== Bacteroides thetaiotaomicron BT_4320 – Putative zinc protease ==

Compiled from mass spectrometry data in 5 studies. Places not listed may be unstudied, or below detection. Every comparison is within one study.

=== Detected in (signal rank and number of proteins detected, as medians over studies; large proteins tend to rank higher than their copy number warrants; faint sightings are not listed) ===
- cultured cells [#620 of 1900 (4 studies, 360 to 1000)]
- cultured cells (Bacteroides thetaiotaomicron with Agathobacter rectalis) [#830 of 2000 (1 study)]

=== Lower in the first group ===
- co-culture with Agathobacter rectalis vs mono-culture, in Bacteroides thetaiotaomicron grown anaerobically in mGAM medium: 1.7-fold (n=4)
- glucose-6-phosphate dehydrogenase (BT1221) deletion vs wild type, in outer membrane vesicles from cultures of Bacteroides thetaiotaomicron VPI-5482: 1.9-fold (n=5)
- BT1221 (G6PDH) deletion vs wild type, in whole cells of Bacteroides thetaiotaomicron VPI-5482: 1.6-fold (n=6)